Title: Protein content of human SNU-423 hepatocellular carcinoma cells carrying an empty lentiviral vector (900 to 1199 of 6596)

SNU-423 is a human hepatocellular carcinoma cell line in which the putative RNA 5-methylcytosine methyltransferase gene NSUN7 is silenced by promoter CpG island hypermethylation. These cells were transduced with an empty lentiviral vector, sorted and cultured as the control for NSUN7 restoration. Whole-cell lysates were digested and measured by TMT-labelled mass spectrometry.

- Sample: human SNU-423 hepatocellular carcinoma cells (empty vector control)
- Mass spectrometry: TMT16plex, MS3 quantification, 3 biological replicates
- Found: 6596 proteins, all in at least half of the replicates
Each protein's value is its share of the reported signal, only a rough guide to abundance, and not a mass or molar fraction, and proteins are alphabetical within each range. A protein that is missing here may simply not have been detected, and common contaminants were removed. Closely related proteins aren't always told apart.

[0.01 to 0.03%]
ABCB7; ABCF2; ABHD12; ABLIM1; ACOX1; ACTL6A; ADH5; ADNP; ADSS2; AGL; AIMP1; ALCAM; ALDH7A1; ANKLE2; AP1M1; AP2B1; AP3D1; APEX1; APRT; ARFGEF2; ARHGAP29; ARHGAP35; ARPC3; AS3MT; ASCC3; ASNS.
ATG7; ATP5F1C; ATP5MG; ATP5PD; BAIAP2; BCS1L; BIN1; BIRC6; BLVRA; BOD1L1; BOLA2; BOP1; BRIX1; BUB3; CACYBP; CARS1; CBX5; CDC37; CDC42EP1; CEBPZ; CEMIP2; CERT1; CHERP; CHMP4B; CIP2A; CLTB.
CNPY2; CNPY3; CPA4; CPT1A; CRKL; CSNK1A1; CTNNBL1; CUL1; CUL3; CYB5R3; DAZAP1; DCTN2; DDX23; DDX24; DDX27; DDX42; DDX6; DECR1; DEK; DHPS; DHX16; DHX29; DNAJB1; DNAJC13; DOCK7; DOP1B.
EBNA1BP2; EDC4; EEF1B2; EHD2; EIF1AX; EIF3G; EIF3J; ELAC2; EPHA2; EPS15L1; ESYT2; ETF1; EXOC4; EXOSC7; FAH; FAM3C; FAM50A; FEN1; FRYL; FUS; G3BP2; GALNT2; GALNT7; GLDC; GLS; GLUD1.
GNS; GOLGA3; GOLIM4; GRHPR; GTF2F1; GTF3C1; H2AX; HCCS; HGS; HLA-A; HNRNPC; HNRNPDL; HNRNPUL1; HSDL2; HSPA4L; HTATSF1; ICAM1; IDH2; IPO9; IQGAP3; IRF2BP2; ISG15; ITGA6; ITPRID2; JUP; KDM3B.
KHDRBS1; KIF13B; KIF21A; KIF23; KNTC1; LACTB; LACTB2; LAMC1; LETM1; LMO7; LPP; LRBA; LRP1; LSS; LUC7L3; MACROH2A1; MAGED2; MANF; ME2; MID1; MLEC; MRPL12; MRPS5; MTHFD2; MTOR; MYO18A.
NAA50; NARS1; NCEH1; NHERF1; NKRF; NSDHL; NT5DC1; NTPCR; NUCB2; NUDT16; NUDT5; NUFIP2; NUP160; NUP188; NUP210; NXN; OCIAD2; OPTN; OTUB1; PABPC4; PAFAH1B1; PAFAH1B3; PAK2; PALS2; PAWR; PBRM1.
PCM1; PDCD5; PDE1C; PDXDC1; PEBP1; PES1; PGAM1; PGAM5; PGM2; PHB1; PHF3; PICALM; PLAA; PLOD1; PLXNB2; PMPCA; POLD1; PPL; PPP5C; PRDX3; PRP4K; PRPF19; PSMD4; PSMD8; PSME2; PUF60.
PURA; RAB18; RAB35; RAB3GAP2; RANBP1; RAP1B; RBM10; RCC1; REEP5; RFC1; RPAP3; RPL14; RPL15; RPL27; RPN2; RPS14; RPS15; RPS15A; RPS20; RPS29; RPS7; RRAS2; SACM1L; SARS1; SART1; SBDS.
SCFD1; SDF2L1; SEC23A; SEC23B; SEH1L; SEPTIN7; SERPINB1; SERPINB6; SGTA; SIN3A; SKIC2; SLC25A13; SLC4A1AP; SLK; SMARCA4; SMARCC1; SMARCC2; SNRPD1; SPARC; SPATS2L; SRP9; SRPRA; SRSF11; SUB1; SUGP2; SUGT1.
TAGLN; TASOR; TBRG4; TCERG1; TECR; TES; TFG; THOC2; THOP1; TMCO1; TMEM109; TMOD3; TMPO; TNC; TNS3; TOR1AIP1; TPM1; TRRAP; TSN; TUBB; TWF1; TXLNA; UACA; UBA2; UBE4B; UHRF1.
UQCRC2; USP5; VPS26A; VPS29; VTA1; WDR36; WDR44; XAB2; XPO5; XPO7; YWHAB; YWHAH; ZC3H11A; ZC3H14.